PC O-36:10

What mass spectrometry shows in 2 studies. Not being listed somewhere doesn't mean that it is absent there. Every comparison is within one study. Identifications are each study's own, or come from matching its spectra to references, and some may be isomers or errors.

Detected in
- HCT116 spheroids (Homo sapiens) [1 study]
- HT-29 spheroids (Homo sapiens) [1 study]
- skeletal muscle (Mus musculus) [1 study]